# LOC100283215 14-3-3 domain-containing protein in Zea mays

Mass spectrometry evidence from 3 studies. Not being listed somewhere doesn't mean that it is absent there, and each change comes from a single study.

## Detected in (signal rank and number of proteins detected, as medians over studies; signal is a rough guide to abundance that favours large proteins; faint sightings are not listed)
  leaf; rank 760 of 1500 (1 study)
  embryo; rank 860 of 1700 (1 study)
  root; rank 1100 of 2200 (1 study)

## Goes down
  callus induced from immature embryo (one month) vs immature embryo, in callus induced in culture from immature zygotic embryos of maize Tuxpeño VS-535 vs immature zygotic embryos of maize Tuxpeño VS-535: 2.3× (n=3)
  mature embryo vs immature embryo, in mature zygotic embryos of maize Tuxpeño VS-535 vs immature zygotic embryos of maize Tuxpeño VS-535: 2.1× (n=3)
  PEG osmotic stress vs control in tolerant line, in leaves of popcorn maize seedlings of the osmotic-tolerant inbred line 1824-2: 2.8× (n=3)
  PEG osmotic stress vs control in sensitive line, in leaves of popcorn maize seedlings of the osmotic-sensitive inbred line 1877-3: 1.9× (n=3)